## Danio rerio eif3k (Eukaryotic translation initiation factor 3 subunit K)

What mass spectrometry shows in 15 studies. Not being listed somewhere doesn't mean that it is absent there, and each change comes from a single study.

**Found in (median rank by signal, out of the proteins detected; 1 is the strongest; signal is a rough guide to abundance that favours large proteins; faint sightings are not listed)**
- retina | #100 of 1300 (1 study)
- endothelial cells | #470 of 2000 (1 study)
- liver | #900 of 5200 (1 study)
- PAC2 cells | #1000 of 6400 (1 study)
- larval trunk | #1200 of 5700 (1 study)
- larva | #960 of 3700 (2 studies, 750 to 1200)
- brain | #450 of 800 (1 study)
- atrium | #1500 of 5300 (1 study)
- embryo | #1600 of 5700 (2 studies, 1300 to 1900)
- ventricle | #1500 of 5000 (1 study)
- testis | #750 of 1100 (1 study)
- eye | #1400 of 2700 (1 study)
- sperm | #2500 of 4700 (1 study)

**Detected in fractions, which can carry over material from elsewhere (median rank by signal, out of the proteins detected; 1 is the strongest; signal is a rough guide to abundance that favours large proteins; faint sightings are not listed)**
- lens, nucleus | #280 of 1500 (1 study)
- lens, cortex | #330 of 1600 (1 study)